**ugt-31 – UDP-GlucuronosylTransferase in Caenorhabditis elegans**

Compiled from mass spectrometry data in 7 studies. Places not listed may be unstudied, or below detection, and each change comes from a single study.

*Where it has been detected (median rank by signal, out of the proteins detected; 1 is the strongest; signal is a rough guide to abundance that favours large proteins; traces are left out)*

adult worm	no. 830 of 1900 (1 study)
intestine	no. 1100 of 1800 (1 study)
whole body	no. 2900 of 5100 (3 studies, 2600 to 3000)

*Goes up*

single whole adult Caenorhabditis elegans worms | adult day 10 vs adult day 1 | 4x (n=10)
single whole adult Caenorhabditis elegans worms | adult day 5 vs adult day 1 | 5.6x (n=11)
insoluble protein aggregates from Caenorhabditis elegans | day 6 vs day 0, wild type | 5.3x (n=3)
whole adult C. elegans worms | day 15 vs day 1 of adulthood, wild type | 2.2x (n=4)
whole adult Caenorhabditis elegans worms fed E. coli HT115 | tif-1A RNAi vs control RNAi at adult day 12 | 1.6x (n=5)
1-day-old adult Caenorhabditis elegans wild-type worms | cisplatin (300 ug/ml, 6 h) vs untreated | 2.4x (n=4)
1-day-old adult Caenorhabditis elegans sek-1 mutant worms | cisplatin (300 ug/ml, 6 h) vs untreated, in sek-1 mutants | 5.2x (n=4)

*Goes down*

single whole aged Caenorhabditis elegans worms | mobility class C vs mobility class A | 1.6x (n=10)

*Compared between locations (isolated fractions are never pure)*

Caenorhabditis elegans | gonad vs intestine, tissue pooled from five worms | quantified only in intestine, 5 worms (n=4)
Caenorhabditis elegans | gonad vs intestine | quantified only in intestine (n=3)